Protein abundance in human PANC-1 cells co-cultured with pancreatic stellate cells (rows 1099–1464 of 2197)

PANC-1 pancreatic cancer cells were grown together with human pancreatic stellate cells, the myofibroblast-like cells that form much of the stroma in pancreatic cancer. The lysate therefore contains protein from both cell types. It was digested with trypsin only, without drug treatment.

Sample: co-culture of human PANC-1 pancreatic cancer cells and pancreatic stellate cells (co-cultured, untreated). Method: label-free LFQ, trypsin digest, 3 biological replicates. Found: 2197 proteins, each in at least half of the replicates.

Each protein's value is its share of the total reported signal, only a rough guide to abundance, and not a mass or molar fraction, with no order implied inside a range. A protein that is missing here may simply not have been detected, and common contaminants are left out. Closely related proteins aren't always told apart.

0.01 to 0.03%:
ABI1 (Abl interactor 1) [Q8IZP0]; ABLIM1 (Actin-binding LIM protein 1) [O14639]; ACSL4 (Long-chain-fatty-acid--CoA ligase 4) [O60488]; ADISSP (Adipose-secreted signaling protein) [Q9GZN8]; AKT1S1 (Proline-rich AKT1 substrate 1) [Q96B36]; APEH (Acylamino-acid-releasing enzyme) [P13798]; APIP (Methylthioribulose-1-phosphate dehydratase) [Q96GX9]; ASNS (Asparagine synthetase [glutamine-hydrolyzing]) [P08243]; ATP6V1A (V-type proton ATPase catalytic subunit A) [P38606]; ATP6V1B2 (V-type proton ATPase subunit B, brain isoform) [P21281]; ATP6V1E1/ATP6V1E2 (V-type proton ATPase subunit E 1) [P36543]; BAG2 (BAG family molecular chaperone regulator 2) [O95816]; BLMH (Bleomycin hydrolase) [Q13867]; CA8 (Carbonic anhydrase-related protein) [P35219]; CAD (Multifunctional protein CAD) [P27708]; CAMK2G (Calcium/calmodulin-dependent protein kinase type II subunit gamma) [Q13555]; CCDC124 (Coiled-coil domain-containing protein 124) [Q96CT7]; CCDC91 (Coiled-coil domain-containing protein 91) [Q7Z6B0]; CD2AP (CD2-associated protein) [Q9Y5K6]; CEP170 (Centrosomal protein of 170 kDa) [Q5SW79]; CHID1 (Chitinase domain-containing protein 1) [Q9BWS9]; CHMP1A (Charged multivesicular body protein 1a) [Q9HD42]; CHMP3 (Charged multivesicular body protein 3) [Q9Y3E7]; CNPY3 (Protein canopy homolog 3) [Q9BT09]; COA4 (Cytochrome c oxidase assembly factor 4 homolog, mitochondrial) [Q9NYJ1].
COL6A1 (Collagen alpha-1(VI) chain) [P12109]; COPS3 (COP9 signalosome complex subunit 3) [Q9UNS2]; COPS4 (COP9 signalosome complex subunit 4) [Q9BT78]; COPZ1 (Coatomer subunit zeta-1) [P61923]; COX5A (Cytochrome c oxidase subunit 5A, mitochondrial) [P20674]; CPNE1 (Copine-1) [Q99829]; CPSF7 (Cleavage and polyadenylation specificity factor subunit 7) [Q8N684]; CRK (Adapter molecule crk) [P46108]; CRKL (Crk-like protein) [P46109]; CSRP2 (Cysteine and glycine-rich protein 2) [Q16527]; CSTF2 (Cleavage stimulation factor subunit 2) [P33240]; DHFR (Dihydrofolate reductase) [P00374]; DHX16 (Pre-mRNA-splicing factor ATP-dependent RNA helicase DHX16) [O60231]; DLAT (Dihydrolipoyllysine-residue acetyltransferase component of pyruvate dehydrogenase complex, mitochondrial) [P10515]; DLGAP4 (Disks large-associated protein 4) [Q9Y2H0]; DLST (Dihydrolipoyllysine-residue succinyltransferase component of 2-oxoglutarate dehydrogenase complex, mitochondrial) [P36957]; DNAJB11 (DnaJ homolog subfamily B member 11) [Q9UBS4]; DST (Dystonin) [Q03001]; DUSP3 (Dual specificity protein phosphatase 3) [P51452]; DYNC1LI2 (Cytoplasmic dynein 1 light intermediate chain 2) [O43237]; ECPAS (Proteasome adapter and scaffold protein ECM29) [Q5VYK3]; EEA1 (Early endosome antigen 1) [Q15075]; EFTUD2 (116 kDa U5 small nuclear ribonucleoprotein component) [Q15029]; EHBP1 (EH domain-binding protein 1) [Q8NDI1]; EIF2AK2 (Interferon-induced, double-stranded RNA-activated protein kinase) [P19525].
EIF2B3 (Translation initiation factor eIF2B subunit gamma) [Q9NR50]; ELAVL1 (ELAV-like protein 1) [Q15717]; ENO2 (Gamma-enolase) [P09104]; ENOPH1 (Enolase-phosphatase E1) [Q9UHY7]; ERO1A (ERO1-like protein alpha) [Q96HE7]; ERRFI1 (ERBB receptor feedback inhibitor 1) [Q9UJM3]; FAM136A (Protein FAM136A) [Q96C01]; FLII (Protein flightless-1 homolog) [Q13045]; FUBP3 (Far upstream element-binding protein 3) [Q96I24]; GALE (UDP-glucose 4-epimerase) [Q14376]; GCSH (Glycine cleavage system H protein, mitochondrial) [P23434]; GFM1 (Elongation factor G, mitochondrial) [Q96RP9]; GMPR2 (GMP reductase 2) [Q9P2T1]; GOLGA3 (Golgin subfamily A member 3) [Q08378]; GOPC (Golgi-associated PDZ and coiled-coil motif-containing protein) [Q9HD26]; GRSF1 (G-rich sequence factor 1) [Q12849]; GSS (Glutathione synthetase) [P48637]; GSTM3 (Glutathione S-transferase Mu 3) [P21266]; GTF2F1 (General transcription factor IIF subunit 1) [P35269]; GTF2F2 (General transcription factor IIF subunit 2) [P13984]; GTF2I (General transcription factor II-I) [P78347]; GYG1 (Glycogenin-1) [P46976]; H1-0 (Histone H1.0) [P07305]; HCFC1 (Host cell factor 1) [P51610]; HDGFL2 (Hepatoma-derived growth factor-related protein 2) [Q7Z4V5].
HEBP2 (Heme-binding protein 2) [Q9Y5Z4]; HIBCH (3-hydroxyisobutyryl-CoA hydrolase, mitochondrial) [Q6NVY1]; HK1 (Hexokinase-1) [P19367]; HNRNPH3 (Heterogeneous nuclear ribonucleoprotein H3) [P31942]; HPCAL1/HPCA (Hippocalcin-like protein 1) [P37235]; HSPA4L (Heat shock 70 kDa protein 4L) [O95757]; HSPB7 (Heat shock protein beta-7) [Q9UBY9]; HUWE1 (E3 ubiquitin-protein ligase HUWE1) [Q7Z6Z7]; IARS1 (Isoleucine--tRNA ligase, cytoplasmic) [P41252]; IARS2 (Isoleucine--tRNA ligase, mitochondrial) [Q9NSE4]; IDI1 (Isopentenyl-diphosphate Delta-isomerase 1) [Q13907]; ILK (Scaffold protein ILK) [Q13418]; IVD (Isovaleryl-CoA dehydrogenase, mitochondrial) [P26440]; KIF4A (Chromosome-associated kinesin KIF4A) [O95239]; KLC2 (Kinesin light chain 2) [Q9H0B6]; KPNA6 (Importin subunit alpha-7) [O60684]; LACTB2 (Endoribonuclease LACTB2) [Q53H82]; LIG1 (DNA ligase 1) [P18858]; LSM14A (Protein LSM14 homolog A) [Q8ND56]; LSM6 (U6 snRNA-associated Sm-like protein LSm6) [P62312]; LUC7L3 (Luc7-like protein 3) [O95232]; LYPLA2 (Acyl-protein thioesterase 2) [O95372]; MCM2 (DNA replication licensing factor MCM2) [P49736]; MPI (Mannose-6-phosphate isomerase) [P34949]; MT1X (Metallothionein-1X) [P80297].
MTREX (Exosome RNA helicase MTR4) [P42285]; MYG1 (MYG1 exonuclease) [Q9HB07]; MYO18A (Unconventional myosin-XVIIIa) [Q92614]; MYO1C (Unconventional myosin-Ic) [O00159]; NAPG (Gamma-soluble NSF attachment protein) [Q99747]; NAXE (NAD(P)H-hydrate epimerase) [Q8NCW5]; NCKAP1 (Nck-associated protein 1) [Q9Y2A7]; NEMF (Ribosome quality control complex subunit NEMF) [O60524]; NES (Nestin) [P48681]; NEXN (Nexilin) [Q0ZGT2]; NHERF1 (Na(+)/H(+) exchange regulatory cofactor NHE-RF1) [O14745]; NHERF2 (Na(+)/H(+) exchange regulatory cofactor NHE-RF2) [Q15599]; NHLRC2 (NHL repeat-containing protein 2) [Q8NBF2]; NIPSNAP2 (Protein NipSnap homolog 2) [O75323]; NUDCD1 (NudC domain-containing protein 1) [Q96RS6]; NUDT11/NUDT10/NUDT4B (Diphosphoinositol polyphosphate phosphohydrolase 3-beta) [Q96G61]; OGA (Protein O-GlcNAcase) [O60502]; PABPN1 (Polyadenylate-binding protein 2) [Q86U42]; PAPSS1 (Bifunctional 3'-phosphoadenosine 5'-phosphosulfate synthase 1) [O43252]; PDHA1 (Pyruvate dehydrogenase E1 component subunit alpha, somatic form, mitochondrial) [P08559]; PDHB (Pyruvate dehydrogenase E1 component subunit beta, mitochondrial) [P11177]; PDIA5 (Protein disulfide-isomerase A5) [Q14554]; PDLIM4 (PDZ and LIM domain protein 4) [P50479]; PFAS (Phosphoribosylformylglycinamidine synthase) [O15067]; PIP4K2C (Phosphatidylinositol 5-phosphate 4-kinase type-2 gamma) [Q8TBX8].
PIR (Pirin) [O00625]; PITRM1 (Presequence protease, mitochondrial) [Q5JRX3]; PLBD2 (Putative phospholipase B-like 2) [Q8NHP8]; PNP (Purine nucleoside phosphorylase) [P00491]; POLR1C (DNA-directed RNA polymerases I and III subunit RPAC1) [O15160]; PPAT (Amidophosphoribosyltransferase) [Q06203]; PPCS (Phosphopantothenate--cysteine ligase) [Q9HAB8]; PPID (Peptidyl-prolyl cis-trans isomerase D) [Q08752]; PPIE (Peptidyl-prolyl cis-trans isomerase E) [Q9UNP9]; PPIL1 (Peptidyl-prolyl cis-trans isomerase-like 1) [Q9Y3C6]; PPP1R12B (Protein phosphatase 1 regulatory subunit 12B) [O60237]; PPP1R18 (Phostensin) [Q6NYC8]; PPP1R8 (Nuclear inhibitor of protein phosphatase 1) [Q12972]; PPP6R3 (Serine/threonine-protein phosphatase 6 regulatory subunit 3) [Q5H9R7]; PQBP1 (Polyglutamine-binding protein 1) [O60828]; PRKACA (cAMP-dependent protein kinase catalytic subunit alpha) [P17612]; PRPSAP1 (Phosphoribosyl pyrophosphate synthase-associated protein 1) [Q14558]; PSMB2 (Proteasome subunit beta type-2) [P49721]; PSMB3 (Proteasome subunit beta type-3) [P49720]; PSMD13 (26S proteasome non-ATPase regulatory subunit 13) [Q9UNM6]; PSMD8 (26S proteasome non-ATPase regulatory subunit 8) [P48556]; PSPC1 (Paraspeckle component 1) [Q8WXF1]; PSPH (Phosphoserine phosphatase) [P78330]; PTRHD1 (Putative peptidyl-tRNA hydrolase PTRHD1) [Q6GMV3]; PURA (Transcriptional activator protein Pur-alpha) [Q00577].
QKI (KH domain-containing RNA-binding protein QKI) [Q96PU8]; RAB11B/RAB11A (Ras-related protein Rab-11B) [Q15907]; RAB1B (Ras-related protein Rab-1B) [Q9H0U4]; RACK1 (Small ribosomal subunit protein RACK1) [P63244]; RAD23B (UV excision repair protein RAD23 homolog B) [P54727]; RBM12 (RNA-binding protein 12) [Q9NTZ6]; RCN2 (Reticulocalbin-2) [Q14257]; RMDN1 (Regulator of microtubule dynamics protein 1) [Q96DB5]; RNF114 (E3 ubiquitin-protein ligase RNF114) [Q9Y508]; RNF7 (RING-box protein 2) [Q9UBF6]; RPA2 (Replication protein A 32 kDa subunit) [P15927]; RPL10/RPL10L (Large ribosomal subunit protein uL16) [P27635]; RPL10A (Large ribosomal subunit protein uL1) [P62906]; RPL12 (Large ribosomal subunit protein uL11) [P30050]; RPL14 (Large ribosomal subunit protein eL14) [P50914]; RPL15 (Large ribosomal subunit protein eL15) [P61313]; RPL17 (Large ribosomal subunit protein uL22) [P18621]; RPL26 (Large ribosomal subunit protein uL24) [P61254]; RPL31 (Large ribosomal subunit protein eL31) [P62899]; RPL32 (Large ribosomal subunit protein eL32) [P62910]; RPL37 (Large ribosomal subunit protein eL37) [P61927]; RPL37A (Large ribosomal subunit protein eL43) [P61513]; RPRD1B (Regulation of nuclear pre-mRNA domain-containing protein 1B) [Q9NQG5]; RPS24 (Small ribosomal subunit protein eS24) [P62847]; RTN4 (Reticulon-4) [Q9NQC3].
SAFB (Scaffold attachment factor B1) [Q15424]; SARS2 (Serine--tRNA ligase, mitochondrial) [Q9NP81]; SDF2 (Stromal cell-derived factor 2) [Q99470]; SEC23A (Protein transport protein Sec23A) [Q15436]; SEC23B (Protein transport protein Sec23B) [Q15437]; SEC24C (Protein transport protein Sec24C) [P53992]; SF3B1 (Splicing factor 3B subunit 1) [O75533]; SF3B5 (Splicing factor 3B subunit 5) [Q9BWJ5]; SH3KBP1 (SH3 domain-containing kinase-binding protein 1) [Q96B97]; SMAD3 (Mothers against decapentaplegic homolog 3) [P84022]; SMC4 (Structural maintenance of chromosomes protein 4) [Q9NTJ3]; SNU13 (NHP2-like protein 1) [P55769]; SNX5 (Sorting nexin-5) [Q9Y5X3]; SPR (Sepiapterin reductase) [P35270]; SRFBP1 (Serum response factor-binding protein 1) [Q8NEF9]; SRP54 (Signal recognition particle subunit SRP54) [P61011]; SRP72 (Signal recognition particle subunit SRP72) [O76094]; SRRM2 (Serine/arginine repetitive matrix protein 2) [Q9UQ35]; SSU72 (RNA polymerase II subunit A C-terminal domain phosphatase SSU72) [Q9NP77]; STAM2 (Signal transducing adapter molecule 2) [O75886]; STAT3 (Signal transducer and activator of transcription 3) [P40763]; STK26 (Serine/threonine-protein kinase 26) [Q9P289]; STUB1 (E3 ubiquitin-protein ligase CHIP) [Q9UNE7]; STXBP1 (Syntaxin-binding protein 1) [P61764]; SZRD1 (SUZ RNA-binding domain-containing) [Q7Z422].
TATDN1 (Deoxyribonuclease TATDN1) [Q6P1N9]; TCERG1 (Transcription elongation regulator 1) [O14776]; TCHH (Trichohyalin) [Q07283]; TGFB1I1 (Transforming growth factor beta-1-induced transcript 1 protein) [O43294]; THOC3 (THO complex subunit 3) [Q96J01]; TIGAR (Fructose-2,6-bisphosphatase TIGAR) [Q9NQ88]; TIMM8B (Mitochondrial import inner membrane translocase subunit Tim8 B) [Q9Y5J9]; TIPRL (TIP41-like protein) [O75663]; TJP1 (Tight junction protein 1) [Q07157]; TK1 (Thymidine kinase, cytosolic) [P04183]; TMEM263 (Transmembrane protein 263) [Q8WUH6]; TPP2 (Tripeptidyl-peptidase 2) [P29144]; TPX2 (Targeting protein for Xklp2) [Q9ULW0]; TRAP1 (Heat shock protein 75 kDa, mitochondrial) [Q12931]; TRIM47 (E3 ubiquitin-protein ligase TRIM47) [Q96LD4]; TSFM (Elongation factor Ts, mitochondrial) [P43897]; TTC1 (Tetratricopeptide repeat protein 1) [Q99614]; TXNDC9 (Thioredoxin domain-containing protein 9) [O14530]; UBA5 (Ubiquitin-like modifier-activating enzyme 5) [Q9GZZ9]; UBE2O ((E3-independent) E2 ubiquitin-conjugating enzyme) [Q9C0C9]; UBE2Z (Ubiquitin-conjugating enzyme E2 Z) [Q9H832]; UBFD1 (Ubiquitin domain-containing protein UBFD1) [O14562]; UCHL3 (Ubiquitin carboxyl-terminal hydrolase isozyme L3) [P15374]; UFD1 (Ubiquitin recognition factor in ER-associated degradation protein 1) [Q92890]; UNC45A (Protein unc-45 homolog A) [Q9H3U1].
USO1 (General vesicular transport factor p115) [O60763]; VPS29 (Vacuolar protein sorting-associated protein 29) [Q9UBQ0]; WASF2 (Actin-binding protein WASF2) [Q9Y6W5]; YBX3 (Y-box-binding protein 3) [P16989]; YKT6 (Synaptobrevin homolog YKT6) [O15498].

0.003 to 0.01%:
ACADVL (Very long-chain specific acyl-CoA dehydrogenase, mitochondrial) [P49748]; ACTL6A (Actin-like protein 6A) [O96019]; AFAP1L2 (Actin filament-associated protein 1-like 2) [Q8N4X5]; AP3D1 (AP-3 complex subunit delta-1) [O14617]; ARFIP1 (Arfaptin-1) [P53367]; ARPC1A (Actin-related protein 2/3 complex subunit 1A) [Q92747]; ARRB1 (Beta-arrestin-1) [P49407]; ARSB (Arylsulfatase B) [P15848]; ATF1/CREB1 (Cyclic AMP-dependent transcription factor ATF-1) [P18846].
ATG3 (Ubiquitin-like-conjugating enzyme ATG3) [Q9NT62]; ATXN2 (Ataxin-2) [Q99700]; BACC1 (BPTF-associated chromatin complex component 1) [Q8IXM2]; C11orf68 (UPF0696 protein C11orf68) [Q9H3H3]; CBX5 (Chromobox protein homolog 5) [P45973]; CCAR1 (Cell division cycle and apoptosis regulator protein 1) [Q8IX12]; CCAR2 (Cell cycle and apoptosis regulator protein 2) [Q8N163]; CDC5L (Cell division cycle 5-like protein) [Q99459]; CHMP1B (Charged multivesicular body protein 1b) [Q7LBR1].
CHMP4A (Charged multivesicular body protein 4a) [Q9BY43]; COPS2 (COP9 signalosome complex subunit 2) [P61201]; COPS6 (COP9 signalosome complex subunit 6) [Q7L5N1]; CTNND1 (Catenin delta-1) [O60716]; CUL4B (Cullin-4B) [Q13620]; DCTN4 (Dynactin subunit 4) [Q9UJW0]; DCUN1D1 (DCN1-like protein 1) [Q96GG9]; DDX42 (ATP-dependent RNA helicase DDX42) [Q86XP3]; DENR (Density-regulated protein) [O43583].
DNAJC2 (DnaJ homolog subfamily C member 2) [Q99543]; DNAJC7 (DnaJ homolog subfamily C member 7) [Q99615]; DNASE2 (Deoxyribonuclease-2-alpha) [O00115]; DNM2 (Dynamin-2) [P50570]; DYNC1LI1 (Cytoplasmic dynein 1 light intermediate chain 1) [Q9Y6G9]; ECI2 (Enoyl-CoA delta isomerase 2) [O75521]; EIF3L (Eukaryotic translation initiation factor 3 subunit L) [Q9Y262]; ENY2 (Transcription and mRNA export factor ENY2) [Q9NPA8]; EPDR1 (Mammalian ependymin-related protein 1) [Q9UM22].
FAH (Fumarylacetoacetase) [P16930]; FNBP1 (Formin-binding protein 1) [Q96RU3]; GALK1 (Galactokinase) [P51570]; GFUS (GDP-L-fucose synthase) [Q13630]; GIPC1 (PDZ domain-containing protein GIPC1) [O14908]; GNE (Bifunctional UDP-N-acetylglucosamine 2-epimerase/N-acetylmannosamine kinase) [Q9Y223]; GNG12 (Guanine nucleotide-binding protein G(I)/G(S)/G(O) subunit gamma-12) [Q9UBI6]; GUK1 (Guanylate kinase) [Q16774]; HAT1 (Histone acetyltransferase type B catalytic subunit) [O14929].
HEBP1 (Heme-binding protein 1) [Q9NRV9]; HERC4 (Probable E3 ubiquitin-protein ligase HERC4) [Q5GLZ8]; HLA-A/HLA-H (HLA class I histocompatibility antigen, A alpha chain) [P04439]; HNRNPUL2 (Heterogeneous nuclear ribonucleoprotein U-like protein 2) [Q1KMD3]; HSPA14 (Heat shock 70 kDa protein 14) [Q0VDF9]; IFT27 (Intraflagellar transport protein 27 homolog) [Q9BW83]; IGF2BP2 (Insulin-like growth factor 2 mRNA-binding protein 2) [Q9Y6M1]; IK (Protein Red) [Q13123]; ILKAP (Integrin-linked kinase-associated serine/threonine phosphatase 2C) [Q9H0C8].
ITGB1 (Integrin beta-1) [P05556]; KCMF1 (E3 ubiquitin-protein ligase KCMF1) [Q9P0J7]; KGD4 (Alpha-ketoglutarate dehydrogenase component 4) [P82909]; KRT7 (Keratin, type II cytoskeletal 7) [P08729]; LMCD1 (LIM and cysteine-rich domains protein 1) [Q9NZU5]; LRRFIP2 (Leucine-rich repeat flightless-interacting protein 2) [Q9Y608]; MCCC2 (Methylcrotonoyl-CoA carboxylase beta chain, mitochondrial) [Q9HCC0]; MCM7 (DNA replication licensing factor MCM7) [P33993]; MRTFB (Myocardin-related transcription factor B) [Q9ULH7].
MTHFS (5-formyltetrahydrofolate cyclo-ligase) [P49914]; MYCBP (c-Myc-binding protein) [Q99417]; MYO1B (Unconventional myosin-Ib) [O43795]; NCAPH (Condensin complex subunit 2) [Q15003]; NMI (N-myc-interactor) [Q13287]; NT5C2 (Cytosolic purine 5'-nucleotidase) [P49902]; NT5DC1 (5'-nucleotidase domain-containing protein 1) [Q5TFE4]; NUFIP2 (FMR1-interacting protein NUFIP2) [Q7Z417]; NUP98 (Nuclear pore complex protein Nup98-Nup96) [P52948].
OGDH (2-oxoglutarate dehydrogenase complex component E1) [Q02218]; OSTF1 (Osteoclast-stimulating factor 1) [Q92882]; OXCT1 (Succinyl-CoA:3-ketoacid coenzyme A transferase 1, mitochondrial) [P55809]; OXSR1 (Serine/threonine-protein kinase OSR1) [O95747]; P3H1 (Prolyl 3-hydroxylase 1) [Q32P28]; PABPC4 (Polyadenylate-binding protein 4) [Q13310]; PAF1 (RNA polymerase II-associated factor 1 homolog) [Q8N7H5]; PBK (Lymphokine-activated killer T-cell-originated protein kinase) [Q96KB5]; PDCD2L (Programmed cell death protein 2-like) [Q9BRP1].
PDHX (Pyruvate dehydrogenase protein X component, mitochondrial) [O00330]; PHAX (Phosphorylated adapter RNA export protein) [Q9H814]; PHLDA1 (Pleckstrin homology-like domain family A member 1) [Q8WV24]; PHLDB1 (Pleckstrin homology-like domain family B member 1) [Q86UU1]; PKN2 (Serine/threonine-protein kinase N2) [Q16513]; POLR2A (DNA-directed RNA polymerase II subunit RPB1) [P24928]; PPL (Periplakin) [O60437]; PPP2R1B (Serine/threonine-protein phosphatase 2A 65 kDa regulatory subunit A beta isoform) [P30154]; PSIP1 (PC4 and SFRS1-interacting protein) [O75475].
PSMB8 (Proteasome subunit beta type-8) [P28062]; PSMD14 (26S proteasome non-ATPase regulatory subunit 14) [O00487]; PYCR3 (Pyrroline-5-carboxylate reductase 3) [Q53H96]; RAB10 (Ras-related protein Rab-10) [P61026]; RAB6A/RAB6B/RAB39A (Ras-related protein Rab-6A) [P20340]; RAP1GDS1 (Rap1 GTPase-GDP dissociation stimulator 1) [P52306]; RHOG (Rho-related GTP-binding protein RhoG) [P84095]; RNPEP (Aminopeptidase B) [Q9H4A4]; RPL21 (Large ribosomal subunit protein eL21) [P46778].
RPL28 (Large ribosomal subunit protein eL28) [P46779]; RPL3 (Large ribosomal subunit protein uL3) [P39023]; RPL34 (Large ribosomal subunit protein eL34) [P49207]; RPL36 (Large ribosomal subunit protein eL36) [Q9Y3U8]; RPL6 (Large ribosomal subunit protein eL6) [Q02878]; RPL7 (Large ribosomal subunit protein uL30) [P18124]; RSU1 (Ras suppressor protein 1) [Q15404]; SAMD4B (Protein Smaug homolog 2) [Q5PRF9]; SART3 (Spliceosome associated factor 3, U4/U6 recycling protein) [Q15020].
SEC16A (Protein transport protein Sec16A) [O15027]; SETD7 (Histone-lysine N-methyltransferase SETD7) [Q8WTS6]; SMC2 (Structural maintenance of chromosomes protein 2) [O95347]; SMC3 (Structural maintenance of chromosomes protein 3) [Q9UQE7]; SNRNP200 (U5 small nuclear ribonucleoprotein 200 kDa helicase) [O75643]; SNRPA1 (U2 small nuclear ribonucleoprotein A') [P09661]; SNRPB2 (U2 small nuclear ribonucleoprotein B'') [P08579]; SRSF11 (Serine/arginine-rich splicing factor 11) [Q05519]; STAM (Signal transducing adapter molecule 1) [Q92783].
TACC2 (Transforming acidic coiled-coil-containing protein 2) [O95359]; TACO1 (Translational activator of cytochrome c oxidase 1) [Q9BSH4]; TBCE (Tubulin-specific chaperone E) [Q15813]; TFAM (Transcription factor A, mitochondrial) [Q00059]; TIMM10 (Mitochondrial import inner membrane translocase subunit Tim10) [P62072]; TNKS1BP1 (182 kDa tankyrase-1-binding protein) [Q9C0C2]; TOP2A (DNA topoisomerase 2-alpha) [P11388]; TRIP10 (Cdc42-interacting protein 4) [Q15642]; TRMT1 (tRNA (guanine(26)-N(2))-dimethyltransferase) [Q9NXH9].
TSNAX (Translin-associated protein X) [Q99598]; TSSC4 (U5 small nuclear ribonucleoprotein TSSC4) [Q9Y5U2]; UBAP2 (Ubiquitin-associated protein 2) [Q5T6F2]; UCHL5 (Ubiquitin carboxyl-terminal hydrolase isozyme L5) [Q9Y5K5]; USP15 (Ubiquitin carboxyl-terminal hydrolase 15) [Q9Y4E8]; USP8 (Ubiquitin carboxyl-terminal hydrolase 8) [P40818]; VPS37B (Vacuolar protein sorting-associated protein 37B) [Q9H9H4]; VRK1 (Serine/threonine-protein kinase VRK1) [Q99986]; ZC3HAV1L (Zinc finger CCCH-type antiviral protein 1-like) [Q96H79].
ZRANB2 (Zinc finger Ran-binding domain-containing protein 2) [O95218].